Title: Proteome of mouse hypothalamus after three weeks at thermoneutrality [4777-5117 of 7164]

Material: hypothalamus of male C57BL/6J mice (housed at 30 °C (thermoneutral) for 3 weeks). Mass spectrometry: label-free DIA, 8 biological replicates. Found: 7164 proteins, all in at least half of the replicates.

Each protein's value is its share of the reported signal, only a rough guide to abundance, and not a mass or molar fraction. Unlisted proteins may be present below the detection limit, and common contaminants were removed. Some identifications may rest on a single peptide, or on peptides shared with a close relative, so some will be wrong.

gene name	name	amount (ppm)
Vps8	Vacuolar protein sorting-associated protein 8 homolog	9.5
Snx19	Sorting nexin-19	9.5
Rundc3b	RUN domain-containing protein 3B	9.5
Mrpl21	Large ribosomal subunit protein bL21m	9.4
Plpp1	Phospholipid phosphatase 1	9.4
Pttg1ip	Pituitary tumor-transforming gene 1 protein-interacting protein	9.4
Sf3b5	Splicing factor 3B subunit 5	9.4
Etfrf1	Electron transfer flavoprotein regulatory factor 1	9.4
Mvp	Major vault protein	9.4
Itga7	Integrin alpha-7	9.4
Eif2b1	Translation initiation factor eIF2B subunit alpha	9.4
Ttc38	Tetratricopeptide repeat protein 38	9.4
Sipa1l1	Signal-induced proliferation-associated 1-like protein 1	9.4
Ccdc190	Coiled-coil domain-containing protein 190	9.4
Adar	Double-stranded RNA-specific adenosine deaminase	9.4
Slc6a5	Sodium- and chloride-dependent glycine transporter 2	9.4
Tle5	TLE family member 5	9.4
Cnot9	CCR4-NOT transcription complex subunit 9	9.4
Ldhd	Probable D-lactate dehydrogenase, mitochondrial	9.3
Hbb-bh1	Hemoglobin subunit beta-H1	9.3
Naa20	N-alpha-acetyltransferase 20	9.3
Ythdf1/Ythdf2	YTH domain-containing family protein 1	9.3
Msi1/Msi2	RNA-binding protein Musashi homolog 1	9.3
Osgep	tRNA N6-adenosine threonylcarbamoyltransferase	9.3
Dennd1a	DENN domain-containing protein 1A	9.3
Mrpl23	Large ribosomal subunit protein uL23m	9.3
Rabep2	Rab GTPase-binding effector protein 2	9.3
Kxd1	KxDL motif-containing protein 1	9.3
Nmt2	Glycylpeptide N-tetradecanoyltransferase 2	9.3
Ephb2	Ephrin type-B receptor 2	9.3
Elovl5	Very long chain fatty acid elongase 5	9.3
Cdk11b	Cyclin-dependent kinase 11B	9.3
Lpcat3	Lysophospholipid acyltransferase 5	9.3
Rbm22	Pre-mRNA-splicing factor RBM22	9.3
Golga3	Golgin subfamily A member 3	9.3
Map9	Microtubule-associated protein 9	9.3
Sipa1l2	Signal-induced proliferation-associated 1-like protein 2	9.3
Ctu2	Cytoplasmic tRNA 2-thiolation protein 2	9.3
Mrps33	Small ribosomal subunit protein mS33	9.3
Abhd5	1-acylglycerol-3-phosphate O-acyltransferase ABHD5	9.3
Nrsn2	Neurensin-2	9.3
Alg11	GDP-Man:Man(3)GlcNAc(2)-PP-Dol alpha-1,2-mannosyltransferase	9.3
Psmd10	26S proteasome non-ATPase regulatory subunit 10	9.3
Nup62	Nuclear pore glycoprotein p62	9.2
Arl4c	ADP-ribosylation factor-like protein 4C	9.2
Aftph	Aftiphilin	9.2
Mrpl20	Large ribosomal subunit protein bL20m	9.2
Frmd5	FERM domain-containing protein 5	9.2
Swi5	DNA repair protein SWI5 homolog	9.2
Cnst	Consortin	9.2
Nemf	Ribosome quality control complex subunit NEMF	9.2
Kcnj16	Inward rectifier potassium channel 16	9.2
Neto2	Neuropilin and tolloid-like protein 2	9.2
Ago1	Protein argonaute-1	9.2
Tmem245	Transmembrane protein 245	9.2
Ik	Protein Red	9.2
Dpcd	Protein DPCD	9.2
Cul9/Cul7	Cullin-9	9.1
Rpl37a	Large ribosomal subunit protein eL43	9.1
Fam117b	Protein FAM117B	9.1
Irf2bp1	Interferon regulatory factor 2-binding protein 1	9.1
Kcnc3	Voltage-gated potassium channel KCNC3	9.1
Srxn1	Sulfiredoxin-1	9.1
Tmem62	Transmembrane protein 62	9.1
Ubr3	E3 ubiquitin-protein ligase UBR3	9.1
Chchd4	Mitochondrial intermembrane space import and assembly protein 40	9.1
Ift81	Intraflagellar transport protein 81 homolog	9.1
Osbpl6	Oxysterol-binding protein-related protein 6	9.1
Zdhhc5	Palmitoyltransferase ZDHHC5	9.1
Map4k3	Mitogen-activated protein kinase kinase kinase kinase 3	9.1
Gpsm2	G-protein-signaling modulator 2	9.1
Mindy2	Ubiquitin carboxyl-terminal hydrolase MINDY-2	9.1
Hdac4	Histone deacetylase 4	9.1
Fbxo10	F-box only protein 10	9.1
Ag2	Uncharacterized protein C11orf96 homolog	9
Capn1	Calpain-1 catalytic subunit	9
Stard3nl	STARD3 N-terminal-like protein	9
Tmem132e	Transmembrane protein 132E	9
Erap1	Endoplasmic reticulum aminopeptidase 1	9
Sphkap	A-kinase anchor protein SPHKAP	9
Sorl1	Sortilin-related receptor	9
Fmod	Fibromodulin	9
Zc3h15	Zinc finger CCCH domain-containing protein 15	9
Fkbp11	Peptidyl-prolyl cis-trans isomerase FKBP11	9
Rnaset2a/Rnaset2b	Ribonuclease T2-A	9
Anapc1	Anaphase-promoting complex subunit 1	9
Mios	GATOR2 complex protein MIOS	9
Gldc	Glycine dehydrogenase (decarboxylating), mitochondrial	9
Bcas2	Pre-mRNA-splicing factor SPF27	9
Tomm6	Mitochondrial import receptor subunit TOM6 homolog	9
Mrpl57	Large ribosomal subunit protein mL63	9
Mvb12b	Multivesicular body subunit 12B	9
Amacr	Alpha-methylacyl-CoA racemase	9
Psd	PH and SEC7 domain-containing protein 1	9
Mrpl41	Large ribosomal subunit protein mL41	8.9
Otud7b/Otud7a	OTU domain-containing protein 7B	8.9
Mest	Mesoderm-specific transcript protein	8.9
Ark2n	Protein ARK2N	8.9
Jak1	Tyrosine-protein kinase JAK1	8.9
Slc35b4	Nucleotide sugar transporter SLC35B4	8.9
Edc3	Enhancer of mRNA-decapping protein 3	8.9
Fbxl20	F-box/LRR-repeat protein 20	8.9
Rlbp1	Retinaldehyde-binding protein 1	8.9
Mrpl3	Large ribosomal subunit protein uL3m	8.9
Mrps18b	Small ribosomal subunit protein mS40	8.9
Tm9sf1	Transmembrane 9 superfamily member 1	8.9
Cd34	Hematopoietic progenitor cell antigen CD34	8.9
Vmp1	Vacuole membrane protein 1	8.9
Tbl2	Transducin beta-like protein 2	8.8
Nsdhl	Sterol-4-alpha-carboxylate 3-dehydrogenase, decarboxylating	8.8
Zcchc17	Zinc finger CCHC domain-containing protein 17	8.8
Gab2	GRB2-associated-binding protein 2	8.8
Ift25	Intraflagellar transport protein 25 homolog	8.8
Hacd2	Very-long-chain (3R)-3-hydroxyacyl-CoA dehydratase 2	8.8
Lsm14b	Protein LSM14 homolog B	8.8
Tfb1m	Dimethyladenosine transferase 1, mitochondrial	8.8
Rnf170	E3 ubiquitin-protein ligase RNF170	8.8
Exosc3	Exosome complex component RRP40	8.8
Myorg	Myogenesis-regulating glycosidase	8.8
Stx18	Syntaxin-18	8.8
Grin2d	Glutamate receptor ionotropic, NMDA 2D	8.8
Pik3r2	Phosphatidylinositol 3-kinase regulatory subunit beta	8.8
Sacs	Sacsin	8.7
Pard6a	Partitioning defective 6 homolog alpha	8.7
Tbrg4	FAST kinase domain-containing protein 4	8.7
Prrc2b	Protein PRRC2B	8.7
Q8C5K5	Uncharacterized protein CXorf38 homolog	8.7
Shtn1	Shootin-1	8.7
Ube2g2	Ubiquitin-conjugating enzyme E2 G2	8.7
Zdhhc20	Palmitoyltransferase ZDHHC20	8.7
Dnajc12	DnaJ homolog subfamily C member 12	8.7
Pdzd11	PDZ domain-containing protein 11	8.7
Ppp2r2c	Serine/threonine-protein phosphatase 2A 55 kDa regulatory subunit B gamma isoform	8.7
Uvrag	UV radiation resistance-associated protein	8.7
Nt5c1a	Cytosolic 5'-nucleotidase 1A	8.7
Ano8	Anoctamin-8	8.7
Acbd5	Acyl-CoA-binding domain-containing protein 5	8.7
Ttc8	Tetratricopeptide repeat protein 8	8.7
Tgoln1	Trans-Golgi network integral membrane protein 1	8.7
Sun1	SUN domain-containing protein 1	8.7
Tcaf1	TRPM8 channel-associated factor 1	8.7
Q3TQI7	Splicing factor C9orf78 homolog	8.7
Ocln	Occludin	8.7
Dnajb12	DnaJ homolog subfamily B member 12	8.7
Ahsa2	Activator of 90 kDa heat shock protein ATPase homolog 2	8.6
Gemin5	Gem-associated protein 5	8.6
Ubap2	Ubiquitin-associated protein 2	8.6
Mrps6	Small ribosomal subunit protein bS6m	8.6
Serac1	Protein SERAC1	8.6
Slc35b1	Solute carrier family 35 member B1	8.6
Mrpl18	Large ribosomal subunit protein uL18m	8.6
Selenof	Selenoprotein F	8.6
Mpv17	Mitochondrial inner membrane protein Mpv17	8.6
Ppp1r16a	Protein phosphatase 1 regulatory subunit 16A	8.6
Surf1	Surfeit locus protein 1	8.6
C1ql3	Complement C1q-like protein 3	8.6
Nfx1	Transcriptional repressor NF-X1	8.6
Phldb1	Pleckstrin homology-like domain family B member 1	8.6
Gpatch2	G patch domain-containing protein 2	8.6
Smchd1	Structural maintenance of chromosomes flexible hinge domain-containing protein 1	8.6
Cfh	Complement factor H	8.6
Rab2b	Ras-related protein Rab-2B	8.6
Tssc4	U5 small nuclear ribonucleoprotein TSSC4	8.6
Q8BWG4	Uncharacterized protein KIAA1755 homolog	8.6
Pi4kb	Phosphatidylinositol 4-kinase beta	8.6
Colgalt1	Procollagen galactosyltransferase 1	8.6
Kcnt1	Potassium channel subfamily T member 1	8.6
Ntpcr	Cancer-related nucleoside-triphosphatase homolog	8.6
Tprkb	EKC/KEOPS complex subunit Tprkb	8.6
Ngly1	Peptide-N(4)-(N-acetyl-beta-glucosaminyl)asparagine amidase	8.6
Insyn2a	Inhibitory synaptic factor 2A	8.6
Dffa	DNA fragmentation factor subunit alpha	8.6
Ksr2	Kinase suppressor of Ras 2	8.5
Plekha1	Pleckstrin homology domain-containing family A member 1	8.5
Hbs1l	HBS1-like protein	8.5
Snx18	Sorting nexin-18	8.5
Mrpl10	Large ribosomal subunit protein uL10m	8.5
Smarcd3	SWI/SNF-related matrix-associated actin-dependent regulator of chromatin subfamily D member 3	8.5
Gatad2b	Transcriptional repressor p66-beta	8.5
Capg	Macrophage-capping protein	8.5
Sec16a	Protein transport protein Sec16A	8.5
Smim8	Small integral membrane protein 8	8.5
Tbc1d22a	TBC1 domain family member 22A	8.5
Srek1	Splicing regulatory glutamine/lysine-rich protein 1	8.5
Gabrg1	Gamma-aminobutyric acid receptor subunit gamma-1	8.5
Aass	Alpha-aminoadipic semialdehyde synthase, mitochondrial	8.5
Leo1	RNA polymerase-associated protein LEO1	8.5
Mup2	Major urinary protein 2	8.5
Prelp	Prolargin	8.5
Hbb-y	Hemoglobin subunit epsilon-Y2	8.5
Unc13c	Protein unc-13 homolog C	8.5
N4bp1	NEDD4-binding protein 1	8.5
Bloc1s2	Biogenesis of lysosome-related organelles complex 1 subunit 2	8.5
Adcy7/Adcy5	Adenylate cyclase type 7	8.5
Ptpro	Receptor-type tyrosine-protein phosphatase O	8.5
Gpr50	Melatonin-related receptor	8.5
Tmed5	Transmembrane emp24 domain-containing protein 5	8.5
Nup50	Nuclear pore complex protein Nup50	8.5
Mta2	Metastasis-associated protein MTA2	8.4
Tbc1d5	TBC1 domain family member 5	8.4
Fam120b	Constitutive coactivator of peroxisome proliferator-activated receptor gamma	8.4
Fcho2	F-BAR domain only protein 2	8.4
Lama1	Laminin subunit alpha-1	8.4
Gatc	Glutamyl-tRNA(Gln) amidotransferase subunit C, mitochondrial	8.4
Coq4	Ubiquinone biosynthesis protein COQ4 homolog, mitochondrial	8.4
Wdr18	WD repeat-containing protein 18	8.4
Dcaf8	DDB1- and CUL4-associated factor 8	8.4
Gjc3	Gap junction gamma-3 protein	8.4
Supt6h	Transcription elongation factor SPT6	8.4
P2ry12	P2Y purinoceptor 12	8.4
Elac2	Zinc phosphodiesterase ELAC protein 2	8.3
Dpy19l1	Protein C-mannosyl-transferase DPY19L1	8.3
Scgn	Secretagogin	8.3
Dcp1a	mRNA-decapping enzyme 1A	8.3
Slc7a3	Cationic amino acid transporter 3	8.3
Aoc3	Amine oxidase [copper-containing] 3	8.3
Zyg11b	Protein zyg-11 homolog B	8.3
Sdk2	Protein sidekick-2	8.3
Adgrl2	Adhesion G protein-coupled receptor L2	8.3
Cbfb	Core-binding factor subunit beta	8.3
Mertk	Tyrosine-protein kinase Mer	8.3
Tmem229a	Transmembrane protein 229A	8.3
Soat1	Sterol O-acyltransferase 1	8.3
Kbtbd2	Kelch repeat and BTB domain-containing protein 2	8.3
Casp3	Caspase-3	8.3
Nup85	Nuclear pore complex protein Nup85	8.3
Fhip1b	FHF complex subunit HOOK-interacting protein 1B	8.3
Txndc15	Thioredoxin domain-containing protein 15	8.3
Tmcc2	Transmembrane and coiled-coil domains protein 2	8.3
Cwc15	Spliceosome-associated protein CWC15 homolog	8.3
Smndc1	Survival of motor neuron-related-splicing factor 30	8.3
Cpsf3	Cleavage and polyadenylation specificity factor subunit 3	8.3
Vkorc1	Vitamin K epoxide reductase complex subunit 1	8.3
Slc25a40	Mitochondrial glutathione transporter SLC25A40	8.3
Lrrtm2	Leucine-rich repeat transmembrane neuronal protein 2	8.3
Nyap1	Neuronal tyrosine-phosphorylated phosphoinositide-3-kinase adapter 1	8.3
Abhd3	Phospholipase ABHD3	8.2
Ttl	Tubulin--tyrosine ligase	8.2
Hacl1	2-hydroxyacyl-CoA lyase 1	8.2
Cog5	Conserved oligomeric Golgi complex subunit 5	8.2
Arih2	E3 ubiquitin-protein ligase ARIH2	8.2
Cdk5r1	Cyclin-dependent kinase 5 activator 1	8.2
Gpat4	Glycerol-3-phosphate acyltransferase 4	8.2
Gas2l1	GAS2-like protein 1	8.2
Ndn	Necdin	8.2
Cdh8	Cadherin-8	8.2
Chn2	Beta-chimaerin	8.2
Pdcl3	Phosducin-like protein 3	8.2
C1ql2/C1ql3	Complement C1q-like protein 2	8.2
Pcna	Proliferating cell nuclear antigen	8.2
Spag1	Sperm-associated antigen 1	8.2
Tbck	TBC domain-containing protein kinase-like protein	8.2
Ttc9b	Tetratricopeptide repeat protein 9B	8.2
Sqle	Squalene monooxygenase	8.2
Anapc13	Anaphase-promoting complex subunit 13	8.2
Cstf2t	Cleavage stimulation factor subunit 2 tau variant	8.2
Pars2	Probable proline--tRNA ligase, mitochondrial	8.2
Rrm2b	Ribonucleoside-diphosphate reductase subunit M2 B	8.2
Sec61a2	Protein transport protein Sec61 subunit alpha isoform 2	8.2
Ift46	Intraflagellar transport protein 46 homolog	8.2
Pkn1	Serine/threonine-protein kinase N1	8.1
Cutc	Copper homeostasis protein cutC homolog	8.1
Elac1	Zinc phosphodiesterase ELAC protein 1	8.1
Ubtd2	Ubiquitin domain-containing protein 2	8.1
Palmd	Palmdelphin	8.1
Cog4	Conserved oligomeric Golgi complex subunit 4	8.1
Ipo8/Ipo7	Importin-8	8.1
Parl	Presenilin-associated rhomboid-like protein, mitochondrial	8
Saraf	Store-operated calcium entry-associated regulatory factor	8
Nell2	Protein kinase C-binding protein NELL2	8
Pum2/Pum1	Pumilio homolog 2	8
Dipk2a	Divergent protein kinase domain 2A	8
Herc4	Probable E3 ubiquitin-protein ligase HERC4	8
Dner	Delta and Notch-like epidermal growth factor-related receptor	8
Glp1r	Glucagon-like peptide 1 receptor	8
Dchs1	Protocadherin-16	8
Q5EBG8	Uncharacterized protein C1orf50 homolog	8
Bloc1s1	Biogenesis of lysosome-related organelles complex 1 subunit 1	8
Rbms3	RNA-binding motif, single-stranded-interacting protein 3	8
Smad4	Mothers against decapentaplegic homolog 4	8
Bola3	BolA-like protein 3	8
Bckdk	Branched-chain alpha-ketoacid dehydrogenase kinase	8
Tmem130	Transmembrane protein 130	8
Igkv12-41	Immunoglobulin kappa chain variable 12-41	7.9
Fdx1	Adrenodoxin, mitochondrial	7.9
Ankib1	Ankyrin repeat and IBR domain-containing protein 1	7.9
Prpf3	U4/U6 small nuclear ribonucleoprotein Prp3	7.9
Kank4	KN motif and ankyrin repeat domain-containing protein 4	7.9
Lrtm2	Leucine-rich repeat and transmembrane domain-containing protein 2	7.9
Syt10	Synaptotagmin-10	7.9
Atpaf2	ATP synthase mitochondrial F1 complex assembly factor 2	7.9
Smim15	Small integral membrane protein 15	7.9
Fam168a	Protein FAM168A	7.9
Fgfr3	Fibroblast growth factor receptor 3	7.9
Abcb11	Bile salt export pump	7.9
Palm3	Paralemmin-3	7.9
Ccdc141	Coiled-coil domain-containing protein 141	7.9
Csmd3	CUB and sushi domain-containing protein 3	7.9
Arhgef10	Rho guanine nucleotide exchange factor 10	7.9
Garem1	GRB2-associated and regulator of MAPK protein	7.9
Sdsl	Serine dehydratase-like	7.9
Nxf1	Nuclear RNA export factor 1	7.9
Nub1	NEDD8 ultimate buster 1	7.9
Acox3	Peroxisomal acyl-coenzyme A oxidase 3	7.9
Ppp4r3a	Serine/threonine-protein phosphatase 4 regulatory subunit 3A	7.9
Mdga1	MAM domain-containing glycosylphosphatidylinositol anchor protein 1	7.9
Cacng3	Voltage-dependent calcium channel gamma-3 subunit	7.9
Ergic3	Endoplasmic reticulum-Golgi intermediate compartment protein 3	7.9
Hs1bp3	HCLS1-binding protein 3	7.9
Nup160	Nuclear pore complex protein Nup160	7.9
Larp4b	La-related protein 4B	7.9
Pip5k1a	Phosphatidylinositol 4-phosphate 5-kinase type-1 alpha	7.8
Ptk7	Inactive tyrosine-protein kinase 7	7.8
Bbs1	BBSome complex member BBS1	7.8
Mxra7	Matrix-remodeling-associated protein 7	7.8
Uevld	Ubiquitin-conjugating enzyme E2 variant 3	7.8
Hdac5	Histone deacetylase 5	7.8
Ints1	Integrator complex subunit 1	7.8
Pum1	Pumilio homolog 1	7.8
Tex2	Testis-expressed protein 2	7.8
Parp1	Poly [ADP-ribose] polymerase 1	7.8
Dcn	Decorin	7.8
Sez6	Seizure protein 6	7.8
Arhgap17/Arhgap44	Rho GTPase-activating protein 17	7.8
Spg21	Maspardin	7.8
Kif3b	Kinesin-like protein KIF3B	7.8
Parvb	Beta-parvin	7.8
Aars2	Alanine--tRNA ligase, mitochondrial	7.8
Plxna3	Plexin-A3	7.8
Rbm15	RNA-binding protein 15	7.8
Mars2	Methionine--tRNA ligase, mitochondrial	7.7
B3gat3	Galactosylgalactosylxylosylprotein 3-beta-glucuronosyltransferase 3	7.7
Zdbf2	DBF4-type zinc finger-containing protein 2 homolog	7.7
Ciao2b	Cytosolic iron-sulfur assembly component 2B	7.7
Rpgr	X-linked retinitis pigmentosa GTPase regulator	7.7
Gria3	Glutamate receptor 3	7.7
Srpra	Signal recognition particle receptor subunit alpha	7.7
Hspb8	Heat shock protein beta-8	7.7
Ebp	3-beta-hydroxysteroid-Delta(8),Delta(7)-isomerase	7.7
Tmod3	Tropomodulin-3	7.7
Oprm1	Mu-type opioid receptor	7.7